PRNP (Major prion protein) in Macaca mulatta [P67997]

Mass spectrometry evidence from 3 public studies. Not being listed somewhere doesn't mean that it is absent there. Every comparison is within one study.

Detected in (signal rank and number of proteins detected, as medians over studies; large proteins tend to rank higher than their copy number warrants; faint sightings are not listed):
cerebrospinal fluid | #100 of 750 (1 study)
dorsolateral prefrontal cortex | #500 of 1100 (1 study)
seminal plasma | #760 of 1600 (1 study)
entorhinal cortex | #840 of 1300 (1 study)